# Slco1c1 Solute carrier organic anion transporter family member 1C1, Rattus norvegicus

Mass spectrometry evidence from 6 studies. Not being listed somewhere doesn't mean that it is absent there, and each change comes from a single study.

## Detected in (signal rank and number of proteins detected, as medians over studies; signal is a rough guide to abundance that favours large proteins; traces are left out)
- frontal cortex  #3600 of 6700 (1 study)
- hippocampus  #4200 of 8000 (3 studies, 3800 to 4300)
- neurointermediate lobe of pituitary  #4200 of 7300 (2 studies, 4100 to 4300)

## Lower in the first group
- NHE6 knockout vs wild type, in hippocampus of 8.5-month-old male rats: 1.6x (n=7)